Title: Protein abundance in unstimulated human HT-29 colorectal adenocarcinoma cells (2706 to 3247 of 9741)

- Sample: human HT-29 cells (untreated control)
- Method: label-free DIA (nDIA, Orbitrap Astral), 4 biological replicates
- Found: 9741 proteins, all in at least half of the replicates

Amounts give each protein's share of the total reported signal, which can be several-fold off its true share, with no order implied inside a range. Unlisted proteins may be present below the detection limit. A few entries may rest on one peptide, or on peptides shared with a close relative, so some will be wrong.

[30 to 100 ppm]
Angio-associated migratory cell protein (AAMP); Protein AATF (AATF); ATP-binding cassette sub-family C member 3 (ABCC3); ATP-binding cassette sub-family C member 4 (ABCC4); Abl interactor 1 (ABI1); Actin-binding LIM protein 1 (ABLIM1); Active breakpoint cluster region-related protein (ABR); Isobutyryl-CoA dehydrogenase, mitochondrial (ACAD8); Acyl-CoA-binding domain-containing protein 5 (ACBD5); Acyl-coenzyme A thioesterase 8 (ACOT8); Lysosomal acid phosphatase (ACP2); Long-chain-fatty-acid--CoA ligase 1 (ACSL1); Long-chain-fatty-acid--CoA ligase 6 (ACSL6); Arf-GAP with dual PH domain-containing protein 1 (ADAP1); Adipose-secreted signaling protein (ADISSP).
Activity-dependent neuroprotector homeobox protein (ADNP); ATPase family gene 2 protein homolog A (AFG2A); Protein argonaute-1 (AGO1); Protein argonaute-2 (AGO2); 1-acyl-sn-glycerol-3-phosphate acyltransferase gamma (AGPAT3); Ferroptosis suppressor protein 1 (AIFM2); Adenylate kinase 4, mitochondrial (AK4); A-kinase anchor protein 1, mitochondrial (AKAP1); Aldehyde dehydrogenase, dimeric NADP-preferring (ALDH3A1); Methylmalonate-semialdehyde/malonate-semialdehyde dehydrogenase [acylating], mitochondrial (ALDH6A1); Alpha-1,3/1,6-mannosyltransferase ALG2 (ALG2); Anaphase-promoting complex subunit 7 (ANAPC7); Ankyrin repeat domain-containing protein 17 (ANKRD17); Annexin A13 (ANXA13); AP-3 complex subunit sigma-1 (AP3S1).
MICOS complex subunit MIC27 (APOOL); Amyloid-beta precursor protein (APP); DCC-interacting protein 13-alpha (APPL1); Serine/threonine-protein kinase A-Raf (ARAF); Arf-GAP with Rho-GAP domain, ANK repeat and PH domain-containing protein 1 (ARAP1); Brefeldin A-inhibited guanine nucleotide-exchange protein 2 (ARFGEF2); Arginine and glutamate-rich protein 1 (ARGLU1); Rho GTPase-activating protein 17 (ARHGAP17); Rho guanine nucleotide exchange factor 16 (ARHGEF16); Rho guanine nucleotide exchange factor 7 (ARHGEF7); AT-rich interactive domain-containing protein 1A (ARID1A); ADP-ribosylation factor-like protein 6-interacting protein 1 (ARL6IP1); ADP-ribosylation factor-like protein 6-interacting protein 4 (ARL6IP4); Armadillo repeat-containing X-linked protein 3 (ARMCX3); Beta-arrestin-1 (ARRB1).
Activating signal cointegrator 1 complex subunit 2 (ASCC2); Activating signal cointegrator 1 complex subunit 3 (ASCC3); ASNSD1 upstream open reading frame protein (ASDURF); Histone chaperone ASF1A (ASF1A); Cyclic AMP-dependent transcription factor ATF-1 (ATF1); Cysteine protease ATG4B (ATG4B); Autophagy-related protein 9A (ATG9A); Endoplasmic reticulum transmembrane helix translocase (ATP13A1); Plasma membrane calcium-transporting ATPase 3 (ATP2B3); ATPase inhibitor, mitochondrial (ATP5IF1); ATP synthase F(0) complex subunit C2, mitochondrial (ATP5MC2); Renin receptor (ATP6AP2); Zinc-alpha-2-glycoprotein (AZGP1); Beta-1,4-galactosyltransferase 1 (B4GALT1); BRISC and BRCA1-A complex member 2 (BABAM2).
BAR/IMD domain-containing adapter protein 2-like 1 (BAIAP2L1); Bcl-2-like protein 1 (BCL2L1); Bcl-2-like protein 13 (BCL2L13); Mitochondrial chaperone BCS1 (BCS1L); Nucleosome-remodeling factor subunit BPTF (BPTF); Bromodomain-containing protein 4 (BRD4); 18S rRNA (guanine-N(7))-methyltransferase (BUD23); UPF0488 protein C8orf33 (C8orf33); UPF0598 protein C8orf82 (C8orf82); Carbonic anhydrase 2 (CA2); Caspase-7 (CASP7); Caspase-8 (CASP8); E3 ubiquitin-protein ligase CBL (CBL); Coiled-coil domain-containing protein 22 (CCDC22); Coiled-coil domain-containing protein 43 (CCDC43).
Coiled-coil domain-containing protein 9 (CCDC9); CD276 antigen (CD276); CD81 antigen (CD81); CD82 antigen (CD82); Cell division cycle protein 23 homolog (CDC23); Cdc42 effector protein 4 (CDC42EP4); Cyclin-dependent kinase 12 (CDK12); Threonylcarbamoyladenosine tRNA methylthiotransferase (CDKAL1); CCAAT/enhancer-binding protein zeta (CEBPZ); Cell surface hyaluronidase CEMIP2 (CEMIP2); Small ribosomal subunit protein mS37 (CHCHD1); Chromodomain-helicase-DNA-binding protein 1-like (CHD1L); Charged multivesicular body protein 2a (CHMP2A); Chromosome transmission fidelity protein 18 homolog (CHTF18); Protein Churchill (CHURC1).
Claudin-12 (CLDN12); Cytochrome c oxidase assembly factor 3 homolog, mitochondrial (COA3); Cytochrome c oxidase assembly factor 6 homolog (COA6); Conserved oligomeric Golgi complex subunit 2 (COG2); Conserved oligomeric Golgi complex subunit 3 (COG3); Conserved oligomeric Golgi complex subunit 7 (COG7); COMM domain-containing protein 4 (COMMD4); COP9 signalosome complex subunit 7b (COPS7B); Atypical kinase COQ8A, mitochondrial (COQ8A); Cytochrome c oxidase copper chaperone (COX17); Cleavage and polyadenylation specificity factor subunit 2 (CPSF2); Cleavage and polyadenylation specificity factor subunit 4 (CPSF4); Cyclic AMP-responsive element-binding protein 1 (CREB1); Casein kinase I isoform delta (CSNK1D); Pro-cathepsin H (CTSH).
Cullin-5 (CUL5); Homeobox protein cut-like 1 (CUX1); Spliceosome-associated protein CWC15 homolog (CWC15); Pre-mRNA-splicing factor CWC22 homolog (CWC22); Coxsackievirus and adenovirus receptor (CXADR); Lipoamide acyltransferase component of branched-chain alpha-keto acid dehydrogenase complex, mitochondrial (DBT); DDB1- and CUL4-associated factor 13 (DCAF13); Dephospho-CoA kinase domain-containing protein (DCAKD); Deoxycytidylate deaminase (DCTD); Protein DDI1 homolog 2 (DDI2); Probable ATP-dependent RNA helicase DDX49 (DDX49); ATP-dependent RNA helicase DDX51 (DDX51); Probable ATP-dependent RNA helicase DDX52 (DDX52); ATP-dependent RNA helicase DDX54 (DDX54); Peroxisomal 2,4-dienoyl-CoA reductase [(3E)-enoyl-CoA-producing] (DECR2).
Desumoylating isopeptidase 1 (DESI1); Dihydroorotate dehydrogenase (quinone), mitochondrial (DHODH); Dehydrogenase/reductase SDR family member 11 (DHRS11); ATP-dependent RNA helicase DHX30 (DHX30); ATP-dependent RNA helicase DHX8 (DHX8); Dynein axonemal assembly factor 10 (DNAAF10); Deoxynucleotidyltransferase terminal-interacting protein 2 (DNTTIP2); Dedicator of cytokinesis protein 1 (DOCK1); Dedicator of cytokinesis protein 7 (DOCK7); Dedicator of cytokinesis protein 9 (DOCK9); Protein DPCD (DPCD); Zinc finger protein ubi-d4 (DPF2); Early endosome antigen 1 (EEA1); Polycomb protein EED (EED); Selenocysteine-specific elongation factor (EEFSEC).
Epidermal growth factor receptor (EGFR); Etoposide-induced protein 2.4 homolog (EI24); Endoplasmic reticulum membrane protein complex subunit 7 (EMC7); ER membrane protein complex subunit 8 (EMC8); Endonuclease domain-containing 1 protein (ENDOD1); Ephrin type-A receptor 7 (EPHA7); Erbin (ERBIN); Ergosterol biosynthetic protein 28 homolog (ERG28); Endoplasmic reticulum-Golgi intermediate compartment protein 3 (ERGIC3); Exocyst complex component 1 (EXOC1); Exocyst complex component 7 (EXOC7); Exocyst complex component 8 (EXOC8); Oxaloacetate tautomerase FAHD2A, mitochondrial (FAHD2A); Protein FAM241B (FAM241B); Protein FAM98A (FAM98A).
Fanconi anemia group I protein (FANCI); Fibrillin-3 (FBN3); FYVE, RhoGEF and PH domain-containing protein 1 (FGD1); Four and a half LIM domains protein 2 (FHL2); FK506-binding protein 15 (FKBP15); Fragile X messenger ribonucleoprotein 1 (FMR1); Ketosamine-3-kinase (FN3KRP); Formin-binding protein 1-like (FNBP1L); Protein farnesyltransferase/geranylgeranyltransferase type-1 subunit alpha (FNTA); FAD-dependent oxidoreductase domain-containing protein 1 (FOXRED1); Fascin (FSCN1); tRNA (cytidine(32)/guanosine(34)-2'-O)-methyltransferase (FTSJ1); FUN14 domain-containing protein 2 (FUNDC2); FXYD domain-containing ion transport regulator 3 (FXYD3); Transcriptional repressor p66-alpha (GATAD2A).
GRIP and coiled-coil domain-containing protein 1 (GCC1); Glutaryl-CoA dehydrogenase, mitochondrial (GCDH); Glycine cleavage system H protein, mitochondrial (GCSH); Gem-associated protein 4 (GEMIN4); PDZ domain-containing protein GIPC1 (GIPC1); ARF GTPase-activating protein GIT1 (GIT1); Glomulin (GLMN); Guanine nucleotide-binding protein subunit beta-like protein 1 (GNB1L); Golgin subfamily B member 1 (GOLGB1); Golgi membrane protein 1 (GOLM1); Protein GOLM2 (GOLM2); Golgi phosphoprotein 3 (GOLPH3); Golgi SNAP receptor complex member 1 (GOSR1); GPI-anchor transamidase component GPAA1 (GPAA1); GPN-loop GTPase 1 (GPN1).
Alanine aminotransferase 2 (GPT2); Phospholipid hydroperoxide glutathione peroxidase GPX4 (GPX4); Probable glutathione peroxidase 8 (GPX8); Growth factor receptor-bound protein 7 (GRB7); GRIP1-associated protein 1 (GRIPAP1); Beta-adrenergic receptor kinase 1 (GRK2); Glycogen synthase kinase-3 alpha (GSK3A); Glycogen synthase kinase-3 beta (GSK3B); Maleylacetoacetate isomerase (GSTZ1); Transcription initiation factor IIA subunit 1 (GTF2A1); General transcription factor 3C polypeptide 1 (GTF3C1); General transcription factor 3C polypeptide 2 (GTF3C2); General transcription factor 3C polypeptide 4 (GTF3C4); Haloacid dehalogenase-like hydrolase domain-containing protein 3 (HDHD3); Heme-binding protein 1 (HEBP1).
Probable E3 ubiquitin-protein ligase HECTD4 (HECTD4); Lymphoid-specific helicase (HELLS); 3'-5' exoribonuclease HELZ2 (HELZ2); Protein HGH1 homolog (HGH1); Abasic site processing protein HMCES (HMCES); Histamine N-methyltransferase (HNMT); 15-hydroxyprostaglandin dehydrogenase [NAD(+)] (HPGD); HCLS1-binding protein 3 (HS1BP3); Heat shock factor protein 1 (HSF1); Huntingtin-interacting protein K (HYPK); Iron-sulfur cluster assembly factor IBA57, mitochondrial (IBA57); Isocitrate dehydrogenase [NAD] subunit gamma, mitochondrial (IDH3G); Interferon-induced protein with tetratricopeptide repeats 3 (IFIT3); Interferon-induced protein with tetratricopeptide repeats 5 (IFIT5); Inhibitor of nuclear factor kappa-B kinase-interacting protein (IKBIP).
Inhibitor of growth protein 2 (ING2); Phosphatidylinositide phosphatase SAC2 (INPP5F); Integrator complex subunit 11 (INTS11); Integrator complex subunit 13 (INTS13); Iron-sulfur cluster assembly enzyme ISCU (ISCU); Integrin alpha-1 (ITGA1); Inositol-tetrakisphosphate 1-kinase (ITPK1); Protein ITPRID2 (ITPRID2); ER lumen protein-retaining receptor 1 (KDELR1); Lysine-specific demethylase 2A (KDM2A); Sickle tail protein homolog (KIAA1217); Kinesin-like protein KIF23 (KIF23); Kinesin-like protein KIFC1 (KIFC1); Kinesin light chain 1 (KLC1); Kinetochore-associated protein 1 (KNTC1).
Keratin, type II cytoskeletal 1 (KRT1); Keratin, type I cytoskeletal 12 (KRT12); Keratin, type II cytoskeletal 80 (KRT80); L-2-hydroxyglutarate dehydrogenase, mitochondrial (L2HGDH); La-related protein 4 (LARP4); La-related protein 7 (LARP7); Leucine--tRNA ligase, mitochondrial (LARS2); Ribosomal biogenesis protein LAS1L (LAS1L); Neutrophil gelatinase-associated lipocalin (LCN2); Lipid droplet-associated hydrolase (LDAH); RNA polymerase-associated protein LEO1 (LEO1); Galectin-9 (LGALS9); LLGL scribble cell polarity complex component 2 (LLGL2); VIP36-like protein (LMAN2L); Endoplasmic reticulum junction formation protein lunapark (LNPK).
Lysophosphatidylcholine acyltransferase 1 (LPCAT1); Leucine-rich repeat-containing protein 20 (LRRC20); E3 ubiquitin-protein ligase LRSAM1 (LRSAM1); U6 snRNA-associated Sm-like protein LSm5 (LSM5); Protein LTV1 homolog (LTV1); LYR motif-containing protein 4 (LYRM4); Complex III assembly factor LYRM7 (LYRM7); Microtubule-actin cross-linking factor 1, isoforms 1/2/3/4/5 (MACF1); ADP-ribose glycohydrolase MACROD1 (MACROD1); Alpha-mannosidase 2 (MAN2A1); Microtubule-associated protein 1S (MAP1S); Dual specificity mitogen-activated protein kinase kinase 3 (MAP2K3); Methylcrotonoyl-CoA carboxylase subunit alpha, mitochondrial (MCCC1); Multiple coagulation factor deficiency protein 2 (MCFD2); Midasin (MDN1).
eEF1A lysine and N-terminal methyltransferase (METTL13); Methyltransferase-like 26 (METTL26); N(6)-adenosine-methyltransferase catalytic subunit METTL3 (METTL3); Major facilitator superfamily domain-containing protein 10 (MFSD10); Methylated-DNA--protein-cysteine methyltransferase (MGMT); Transport and Golgi organization protein 1 homolog (MIA3); MICOS complex subunit MIC13 (MICOS13); Multiple inositol polyphosphate phosphatase 1 (MINPP1); Alternative protein MKKS (MKKS); Mixed lineage kinase domain-like protein (MLKL); MOB kinase activator 1A (MOB1A); Protein MON2 homolog (MON2); Mortality factor 4-like protein 2 (MORF4L2); Mitochondrial pyruvate carrier 2 (MPC2); U3 small nucleolar ribonucleoprotein protein MPP10 (MPHOSPH10).
Mannose-6-phosphate isomerase (MPI); Myelin protein zero-like protein 1 (MPZL1); rRNA methyltransferase 1, mitochondrial (MRM1); rRNA methyltransferase 3, mitochondrial (MRM3); Large ribosomal subunit protein uL10m (MRPL10); Large ribosomal subunit protein mL44 (MRPL44); Large ribosomal subunit protein mL53 (MRPL53); Large ribosomal subunit protein mL63 (MRPL57); Large ribosomal subunit protein mL66 (MRPS18A); Small ribosomal subunit protein mS25 (MRPS25); Small ribosomal subunit protein mS26 (MRPS26); Large ribosomal subunit protein mL65 (MRPS30); Small ribosomal subunit protein mS31 (MRPS31); Protein misato homolog 1 (MSTO1); Cytochrome c oxidase subunit 1 (MT-CO1).
Cytochrome b (MT-CYB); NADH-ubiquinone oxidoreductase chain 3 (MT-ND3); Metastasis-associated protein MTA3 (MTA3); Phosphatidylinositol-3,5-bisphosphate 3-phosphatase MTMR2 (MTMR2); Poly(A) RNA polymerase, mitochondrial (MTPAP); Metaxin-2 (MTX2); Unconventional myosin-Ib (MYO1B); Unconventional myosin-Id (MYO1D); Nucleus accumbens-associated protein 1 (NACC1); NAD kinase 2, mitochondrial (NADK2); Nuclear receptor coactivator 5 (NCOA5); Protein NDRG1 (NDRG1); NADH dehydrogenase [ubiquinone] 1 alpha subcomplex subunit 3 (NDUFA3); NADH dehydrogenase [ubiquinone] 1 alpha subcomplex subunit 6 (NDUFA6); NADH dehydrogenase [ubiquinone] iron-sulfur protein 6, mitochondrial (NDUFS6).
NADH dehydrogenase [ubiquinone] iron-sulfur protein 7, mitochondrial (NDUFS7); Nectin-2 (NECTIN2); Serine/threonine-protein kinase Nek7 (NEK7); Ribosome quality control complex subunit NEMF (NEMF); Neudesin (NENF); Nuclear factor 1 A-type (NFIA); Nuclear factor NF-kappa-B p105 subunit (NFKB1); NHS-like protein 3 (NHSL3); Notchless protein homolog 1 (NLE1); 60S ribosomal export protein NMD3 (NMD3); N-myc-interactor (NMI); Nucleolar protein 6 (NOL6); Nucleolar protein 16 (NOP16); Ribosome biogenesis protein NOP53 (NOP53); Nucleolar protein 9 (NOP9).
Ribosyldihydronicotinamide dehydrogenase [quinone] (NQO2); 28S rRNA (cytosine-C(5))-methyltransferase (NSUN5); Cytosolic 5'-nucleotidase 3A (NT5C3A); N-terminal Xaa-Pro-Lys N-methyltransferase 1 (NTMT1); Cytosolic Fe-S cluster assembly factor NUBP2 (NUBP2); Diphosphoinositol polyphosphate phosphohydrolase 3-alpha (NUDT10); FMR1-interacting protein NUFIP2 (NUFIP2); Numb-like protein (NUMBL); Nucleoporin NUP188 (NUP188); Nucleoporin Nup43 (NUP43); Nucleoporin p58/p45 (NUP58); Inositol polyphosphate 5-phosphatase OCRL (OCRL); Origin recognition complex subunit 2 (ORC2); Origin recognition complex subunit 4 (ORC4); Oxysterol-binding protein-related protein 10 (OSBPL10).
Oxysterol-binding protein-related protein 8 (OSBPL8); Mitochondrial inner membrane protein OXA1L (OXA1L); Prolyl 3-hydroxylase 1 (P3H1); Prolyl 3-hydroxylase 2 (P3H2); p21-activated protein kinase-interacting protein 1 (PAK1IP1); Protein PALS2 (PALS2); Partitioning defective 3 homolog (PARD3); Poly(A)-specific ribonuclease PARN (PARN); Protein mono-ADP-ribosyltransferase PARP9 (PARP9); Protein polybromo-1 (PBRM1); Pre-B-cell leukemia transcription factor-interacting protein 1 (PBXIP1); PCI domain-containing protein 2 (PCID2); Pericentriolar material 1 protein (PCM1); Phosducin-like protein (PDCL); Pyruvate dehydrogenase protein X component, mitochondrial (PDHX).
Protein disulfide-isomerase A5 (PDIA5); Pyruvate dehydrogenase phosphatase regulatory subunit, mitochondrial (PDPR); PDZ domain-containing protein 11 (PDZD11); Protein pelota homolog (PELO); Phosphoglycerate kinase 2 (PGK2); Phosphorylated adapter RNA export protein (PHAX); 14 kDa phosphohistidine phosphatase (PHPT1); GPI-anchor transamidase component PIGS (PIGS); Phosphatidylinositol 3-kinase catalytic subunit type 3 (PIK3C3); Phosphatidylinositol 5-phosphate 4-kinase type-2 gamma (PIP4K2C); Type 1 phosphatidylinositol 4,5-bisphosphate 4-phosphatase (PIP4P1); Serine/threonine-protein kinase N1 (PKN1); Perilipin-4 (PLIN4); Xaa-Arg dipeptidase (PM20D2); Bifunctional polynucleotide phosphatase/kinase (PNKP).
Calcium-independent phospholipase A2-gamma (PNPLA8); DNA polymerase alpha catalytic subunit (POLA1); DNA-directed RNA polymerase II subunit RPB1 (POLR2A); DNA-directed RNA polymerase II subunit RPB7 (POLR2G); DNA-directed RNA polymerases I, II, and III subunit RPABC4 (POLR2K); Liprin-beta-2 (PPFIBP2); Periphilin-1 (PPHLN1); Peptidyl-prolyl cis-trans isomerase G (PPIG); Peptidyl-prolyl cis-trans isomerase-like 1 (PPIL1); Peptidyl-prolyl cis-trans isomerase-like 3 (PPIL3); Peptidyl-prolyl cis-trans isomerase-like 4 (PPIL4); Protein phosphatase inhibitor 2 family member B (PPP1R2B); Serine/threonine-protein phosphatase 2A 56 kDa regulatory subunit epsilon isoform (PPP2R5E); Protein kinase C iota type (PRKCI); Serine/threonine-protein kinase D2 (PRKD2).
Pre-mRNA-splicing factor 38A (PRPF38A); Proteasome subunit beta type-10 (PSMB10); Proteasome subunit beta type-9 (PSMB9); 26S proteasome non-ATPase regulatory subunit 10 (PSMD10); N-acetyltaurine hydrolase (PTER); Tyrosine-protein phosphatase non-receptor type 23 (PTPN23); Tyrosine-protein phosphatase non-receptor type 6 (PTPN6); Receptor-type tyrosine-protein phosphatase F (PTPRF); Pumilio homolog 1 (PUM1); Poliovirus receptor (PVR); Paxillin (PXN); Nicotinate-nucleotide pyrophosphorylase [carboxylating] (QPRT); Queuine tRNA-ribosyltransferase accessory subunit 2 (QTRT2); Ras-related protein Rab-13 (RAB13); Ras-related protein Rab-4B (RAB4B).
Guanine nucleotide exchange factor MSS4 (RABIF); Retinoblastoma-associated protein (RB1); RNA-binding protein 15 (RBM15); Pre-mRNA-splicing factor RBM22 (RBM22); RNA-binding protein 26 (RBM26); RNA-binding protein 47 (RBM47); RNA 3'-terminal phosphate cyclase-like protein (RCL1); REST corepressor 1 (RCOR1); Protein RER1 (RER1); MHC class II regulatory factor RFX1 (RFX1); Telomere-associated protein RIF1 (RIF1); Ribosomal oxygenase 2 (RIOX2); Regulator of microtubule dynamics protein 3 (RMDN3); E3 ubiquitin-protein ligase BRE1B (RNF40); Rho-associated protein kinase 1 (ROCK1).
Tyrosine-protein kinase transmembrane receptor ROR2 (ROR2); Ribulose-phosphate 3-epimerase (RPE); Ribonuclease P protein subunit p30 (RPP30); Active regulator of SIRT1 (RPS19BP1); Ras-related GTP-binding protein B (RRAGB); Ras-related GTP-binding protein D (RRAGD); Ras-related protein R-Ras2 (RRAS2); Splicing factor, arginine/serine-rich 19 (SCAF1); Secretory carrier-associated membrane protein 2 (SCAMP2); N-terminal kinase-like protein (SCYL1); 45 kDa calcium-binding protein (SDF4); Protein transport protein Sec24A (SEC24A); Protein transport protein Sec24B (SEC24B); SH2 domain-containing protein 4A (SH2D4A); SH3 domain-binding glutamic acid-rich-like protein 2 (SH3BGRL2).
SHC-transforming protein 1 (SHC1); Sedoheptulokinase (SHPK); Shootin-1 (SHTN1); Signal-induced proliferation-associated 1-like protein 3 (SIPA1L3); Superkiller complex protein 3 (SKIC3); Electrogenic aspartate/glutamate antiporter SLC25A12, mitochondrial (SLC25A12); Equilibrative nucleoside transporter 1 (SLC29A1); Choline transporter-like protein 1 (SLC44A1); Solute carrier family 52, riboflavin transporter, member 2 (SLC52A2); Mothers against decapentaplegic homolog 9 (SMAD9); SWI/SNF-related matrix-associated actin-dependent regulator of chromatin subfamily A member 1 (SMARCA1); SWI/SNF-related matrix-associated actin-dependent regulator of chromatin subfamily D member 2 (SMARCD2); SWI/SNF-related matrix-associated actin-dependent regulator of chromatin subfamily D member 3 (SMARCD3); SWI/SNF-related matrix-associated actin-dependent regulator of chromatin subfamily E member 1 (SMARCE1); Essential MCU regulator, mitochondrial (SMDT1).
Sphingomyelin phosphodiesterase 4 (SMPD4); SNARE-associated protein Snapin (SNAPIN); U1 small nuclear ribonucleoprotein C (SNRPC); Beta-2-syntrophin (SNTB2); Sorting nexin-4 (SNX4); Sorting nexin-8 (SNX8); Nuclear autoantigen Sp-100 (SP100); C-Jun-amino-terminal kinase-interacting protein 4 (SPAG9); Spindlin-1 (SPIN1); 28S rRNA (uridine-N(3))-methyltransferase (SPOUT1); Signal recognition particle 19 kDa protein (SRP19); SRSF protein kinase 2 (SRPK2); Serine/arginine-rich splicing factor 5 (SRSF5); CMP-N-acetylneuraminate-beta-galactosamide-alpha-2,3-sialyltransferase 1 (ST3GAL1); STAM-binding protein (STAMBP).
START domain-containing protein 10 (STARD10); Serine/threonine-protein kinase 10 (STK10); Serine/threonine-protein kinase 25 (STK25); Serine/threonine-protein kinase 38 (STK38); Spermatid perinuclear RNA-binding protein (STRBP); Sulfotransferase 1A1 (SULT1A1); SUN domain-containing protein 2 (SUN2); Transcription elongation factor SPT6 (SUPT6H); ATP-dependent RNA helicase SUPV3L1, mitochondrial (SUPV3L1); Surfeit locus protein 6 (SURF6); Nesprin-2 (SYNE2); Serine/threonine-protein kinase TAO1 (TAOK1); TBC1 domain family member 23 (TBC1D23); Testis-expressed protein 10 (TEX10); Testis-expressed protein 264 (TEX264).
Dimethyladenosine transferase 1, mitochondrial (TFB1M); THO complex subunit 5 (THOC5); Transmembrane 9 superfamily member 1 (TM9SF1); Transmembrane emp24 domain-containing protein 4 (TMED4); Transmembrane protein 14C (TMEM14C); Transmembrane and ubiquitin-like domain-containing protein 1 (TMUB1); Tumor necrosis factor alpha-induced protein 2 (TNFAIP2); Torsin-1A-interacting protein 2 (TOR1AIP2); Tumor protein p53-inducible protein 11 (TP53I11); Quinone oxidoreductase PIG3 (TP53I3); EKC/KEOPS complex subunit TP53RK (TP53RK); Targeting protein for Xklp2 (TPX2); TNF receptor-associated factor 2 (TRAF2); Trafficking protein particle complex subunit 1 (TRAPPC1); Trafficking protein particle complex subunit 5 (TRAPPC5).
E3 ubiquitin-protein ligase TRIM33 (TRIM33); E3 ubiquitin-protein ligase TRIP12 (TRIP12); CCA tRNA nucleotidyltransferase 1, mitochondrial (TRNT1); Pseudouridylate synthase TRUB1 (TRUB1); TSC22 domain family protein 1 (TSC22D1); Tetraspanin-8 (TSPAN8); Pre-rRNA-processing protein TSR1 homolog (TSR1); Tetratricopeptide repeat protein 9C (TTC9C); Gamma-tubulin complex component 3 (TUBGCP3); Gamma-taxilin (TXLNG); Ubiquitin-like modifier-activating enzyme 5 (UBA5); Ubiquitin-conjugating enzyme E2 C (UBE2C); Ubiquitin-conjugating enzyme E2 H (UBE2H); Ubiquitin-conjugating enzyme E2 T (UBE2T); Ubiquitin-protein ligase E3C (UBE3C).
Ubiquitin conjugation factor E4 A (UBE4A); Ubiquitin-like domain-containing CTD phosphatase 1 (UBLCP1); E3 ubiquitin-protein ligase UBR5 (UBR5); UBX domain-containing protein 4 (UBXN4); UBX domain-containing protein 6 (UBXN6); UBX domain-containing protein 7 (UBXN7); UDP-glucuronosyltransferase 1A6 (UGT1A6); UDP-glucuronosyltransferase 1A8 (UGT1A8); 2-hydroxyacylsphingosine 1-beta-galactosyltransferase (UGT8); E3 ubiquitin-protein ligase UHRF1 (UHRF1); Protein unc-119 homolog B (UNC119B); Uracil-DNA glycosylase (UNG); Regulator of nonsense transcripts 2 (UPF2); Cytochrome b-c1 complex subunit 9 (UQCR10); Ubiquitin carboxyl-terminal hydrolase 11 (USP11).
Ubiquitin carboxyl-terminal hydrolase 24 (USP24); Ubiquitin carboxyl-terminal hydrolase 4 (USP4); Probable U3 small nucleolar RNA-associated protein 11 (UTP11); U3 small nucleolar RNA-associated protein 14 homolog C (UTP14C); U3 small nucleolar RNA-associated protein 4 homolog (UTP4); Utrophin (UTRN); Protein VAC14 homolog (VAC14); Tubulinyl-Tyr carboxypeptidase 2 (VASH2); Deubiquitinating protein VCPIP1 (VCPIP1); Intermembrane lipid transfer protein VPS13C (VPS13C); Vacuolar protein sorting-associated protein 28 homolog (VPS28); Vacuolar protein-sorting-associated protein 36 (VPS36); Vacuolar protein sorting-associated protein 45 (VPS45); Vacuolar protein sorting-associated protein 4A (VPS4A); WW domain-containing adapter protein with coiled-coil (WAC).
Actin nucleation-promoting factor WASL (WASL); WD repeat-containing protein 13 (WDR13); pre-mRNA 3' end processing protein WDR33 (WDR33); WD repeat-containing protein 70 (WDR70); WD repeat-containing protein 74 (WDR74); WD repeat-containing protein 75 (WDR75); Wolframin (WFS1); Serine/threonine-protein kinase WNK1 (WNK1); DNA repair protein XRCC4 (XRCC4); Transcriptional coactivator YAP1 (YAP1); YLP motif-containing protein 1 (YLPM1); ATP-dependent zinc metalloprotease YME1L1 (YME1L1); YTH domain-containing protein 1 (YTHDC1); YTH domain-containing family protein 1 (YTHDF1); Zinc finger CCCH domain-containing protein 14 (ZC3H14).
MYND-type zinc finger-containing chromatin reader ZMYND8 (ZMYND8); Protein ZNRD2 (ZNRD2).